Transmembrane protein (TCDM_01841), Trypanosoma cruzi

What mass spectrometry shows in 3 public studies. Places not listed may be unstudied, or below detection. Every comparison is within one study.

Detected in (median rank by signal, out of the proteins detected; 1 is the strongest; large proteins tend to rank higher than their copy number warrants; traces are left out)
- cultured cells	no. 1100 of 3200 (3 studies, 830 to 1200)

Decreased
- metacyclic trypomastigotes vs epimastigotes, in Trypanosoma cruzi Sylvio X10 metacyclic trypomastigotes purified from culture vs Trypanosoma cruzi Sylvio X10 epimastigotes from axenic culture: 3.3× (n=4)
- amastigotes vs epimastigotes, in Trypanosoma cruzi Sylvio X10 amastigotes purified from infected H9-C2 cardiomyocyte cultures vs Trypanosoma cruzi Sylvio X10 epimastigotes from axenic culture: 7.9× (n=4)
- cell-derived trypomastigotes vs epimastigotes, in Trypanosoma cruzi Sylvio X10 cell culture-derived trypomastigotes from infected H9-C2 cardiomyocyte cultures vs Trypanosoma cruzi Sylvio X10 epimastigotes from axenic culture: 2.5× (n=4)